## Saccharomyces cerevisiae YSP2 (Membrane-anchored lipid-binding protein YSP2)

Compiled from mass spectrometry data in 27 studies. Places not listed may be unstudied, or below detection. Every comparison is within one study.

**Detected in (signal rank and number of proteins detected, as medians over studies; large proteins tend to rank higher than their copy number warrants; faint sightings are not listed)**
• cultured cells: no. 2300 of 3900 (15 studies, middle half 2000 to 2600)

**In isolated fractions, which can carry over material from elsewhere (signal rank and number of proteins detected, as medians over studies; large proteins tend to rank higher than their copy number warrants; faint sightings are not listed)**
• cultured cells, ER membranes, Rtn1 immunoisolation: no. 58 of 1600 (1 study)
• cultured cells, ER membranes, Elo3 immunoisolation: no. 110 of 2100 (1 study)
• cultured cells, carbonate-washed membranes: no. 220 of 2900 (1 study)
• cultured cells, crude membranes: no. 660 of 3500 (1 study)
• cultured cells, vacuolar membrane: no. 590 of 2600 (1 study)
• cultured cells, chromatin: no. 850 of 4300 (2 studies, 660 to 1000)
• cultured cells, insoluble fraction: no. 880 of 3300 (1 study)
• cultured cells, nucleus: no. 920 of 3400 (1 study)

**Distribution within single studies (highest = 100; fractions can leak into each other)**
• fractions of cultured cells: ER membranes, Rtn1 immunoisolation 100, carbonate-washed membranes 19, crude membranes 8, whole 3

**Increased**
• Saccharomyces cerevisiae chemostat cultures at dilution rate 0.2 per hour | nitrogen limitation (C/N 30) vs carbon limitation | 1.5x (n=2)
• Saccharomyces cerevisiae chemostat cultures at dilution rate 0.2 per hour | nitrogen limitation (C/N 50) vs carbon limitation | 1.4x (n=2)
• Saccharomyces cerevisiae cells | 2 h recovery vs YPE growth, wild type | 1.6x (n=3)

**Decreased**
• soluble fraction of Saccharomyces cerevisiae cultures | 42 °C for 30 min then recovery at 25 °C vs 25 °C | 4.3x (n=3)
• chromatin fraction of alpha-factor G1-arrested Saccharomyces cerevisiae cells | Zeocin vs untreated, in wild-type cells | 1.3x (n=3)
• mitochondria isolated from Saccharomyces cerevisiae YPH499 cells | 37 °C vs 23 °C in wild type | 1.7x (n=4)

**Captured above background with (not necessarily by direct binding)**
• anti-GFP pull-downs from rapamycin-treated Saccharomyces cerevisiae cells | eGFP-Atg8 pull-down (wild-type Ede1) vs untagged control | 2.6x (n=4)
• GFP-Trap pull-downs from baker's yeast cells | Pwp2-GFP pull-down vs GFP alone, both with b2-DHFR clogger induced | quantified only in Pwp2 clogger (n=4)
• streptavidin pull-downs from Saccharomyces cerevisiae cells overexpressing Pex3 under the TEF1 promoter, grown in YPAD with biotin | Pex3-TurboID pull-down vs control without TurboID, both with 100 µM biotin for 3 h | quantified only in Pex3-TurboID (n=3)

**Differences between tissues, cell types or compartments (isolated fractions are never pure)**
• Saccharomyces cerevisiae cells expressing Elo3 bait grown in SCD complete medium | Elo3-isolated ER membranes vs whole cell lysate | 16x higher (n=3)
• Saccharomyces cerevisiae cells expressing Rtn1 bait grown in SCD complete medium | Rtn1-isolated ER membranes vs whole cell lysate | 19x higher (n=3)

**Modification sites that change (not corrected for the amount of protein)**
• S1032 phosphorylation (Q06681): Saccharomyces cerevisiae BY4741 cells | starvation vs exponential growth | 2.3x higher (n=2)
• S121 phosphorylation (Q06681): Saccharomyces cerevisiae wild-type cells grown in synthetic dextrose complete medium | nitrogen starvation vs exponential growth, wild type | 2.6x lower (n=6)
• S124 phosphorylation (Q06681): Saccharomyces cerevisiae wild-type cells grown in synthetic dextrose complete medium | nitrogen starvation vs exponential growth, wild type | 3.6x lower (n=6)
• S1243 phosphorylation (Q06681): Saccharomyces cerevisiae wild-type cells grown in synthetic dextrose complete medium | nitrogen starvation vs exponential growth, wild type | 1.5x lower (n=6)
• S1246 phosphorylation (Q06681): Saccharomyces cerevisiae wild-type cells grown in synthetic dextrose complete medium | nitrogen starvation vs exponential growth, wild type | 2.3x lower (n=6)
• S127 phosphorylation (Q06681): Saccharomyces cerevisiae wild-type cells grown in synthetic dextrose complete medium | nitrogen starvation vs exponential growth, wild type | 5.4x lower (n=6)
• S13 phosphorylation (Q06681): Saccharomyces cerevisiae cells grown in SD medium | 8 days of starvation vs exponential growth, both untreated | 24x lower (n=3)
• S13 phosphorylation (Q06681): Saccharomyces cerevisiae wild-type cells grown in synthetic dextrose complete medium | nitrogen starvation vs exponential growth, wild type | 2.4x lower (n=6)
• S172 phosphorylation (Q06681): Saccharomyces cerevisiae BY4741 cells | starvation vs exponential growth | 8.3x lower (n=2)
• S186 phosphorylation (Q06681): Saccharomyces cerevisiae cells grown in synthetic dextrose complete medium | rapamycin for 1 h vs untreated, in npr1 deletion cells | 1.5x higher (n=3)
• S411 phosphorylation (Q06681): Saccharomyces cerevisiae cells grown in SD medium | 8 days of starvation vs exponential growth, both untreated | 8.2x lower (n=3)
• S411 phosphorylation (Q06681): Saccharomyces cerevisiae BY4741 cells | starvation vs exponential growth | 5x lower (n=2)
• S44 phosphorylation (Q06681): Saccharomyces cerevisiae wild-type cells grown in synthetic dextrose complete medium | nitrogen starvation vs exponential growth, wild type | 1.5x lower (n=6)
• S476 phosphorylation (Q06681): Saccharomyces cerevisiae wild-type cells grown in synthetic dextrose complete medium | nitrogen starvation vs exponential growth, wild type | 1.7x lower (n=6)
• S490 phosphorylation (Q06681): Saccharomyces cerevisiae wild-type cells grown in synthetic dextrose complete medium | nitrogen starvation vs exponential growth, wild type | 1.8x lower (n=6)
• S505 phosphorylation (Q06681): Saccharomyces cerevisiae BY4741 cells | starvation vs exponential growth | 6.2x higher (n=2)
• S51 and/or S54 phosphorylation (Q06681): Saccharomyces cerevisiae cells grown in synthetic dextrose complete medium | rapamycin for 1 h vs untreated, in npr1 deletion cells | 1.6x lower (n=3)
• S535 phosphorylation (Q06681): Saccharomyces cerevisiae BY4741 cells | starvation vs exponential growth | 4.4x lower (n=2)
• S570 phosphorylation (Q06681): Saccharomyces cerevisiae cells grown in synthetic dextrose complete medium | rapamycin for 1 h vs untreated, in npr1 deletion cells | 3.1x lower (n=3)
• S570 phosphorylation (Q06681): Saccharomyces cerevisiae BY4741 cells | starvation vs exponential growth | quantified only in Exponential (n=2)
• S572 phosphorylation (Q06681): Saccharomyces cerevisiae cells grown in SD medium | 8 days of starvation vs exponential growth, both untreated | quantified only in exponential untreated (n=3)
• S572 phosphorylation (Q06681): Saccharomyces cerevisiae wild-type cells grown in synthetic dextrose complete medium | nitrogen starvation vs exponential growth, wild type | 1.8x higher (n=6)
• S572 phosphorylation (Q06681): Saccharomyces cerevisiae BY4741 cells | starvation vs exponential growth | 8.7x lower (n=2)
• S596 phosphorylation (Q06681): Saccharomyces cerevisiae cells grown in SD medium | 8 days of starvation vs exponential growth, both untreated | 2.3x lower (n=3)
• S597 phosphorylation (Q06681): Saccharomyces cerevisiae cells grown in SD medium | heat shock vs exponential growth, both untreated | 3.6x higher (n=3)
• T495 phosphorylation (Q06681): Saccharomyces cerevisiae cells grown in synthetic dextrose complete medium | rapamycin for 1 h vs untreated, in npr1 deletion cells | 1.5x lower (n=3)
• T495 phosphorylation (Q06681): Saccharomyces cerevisiae wild-type cells grown in synthetic dextrose complete medium | nitrogen starvation vs exponential growth, wild type | 4.7x lower (n=6)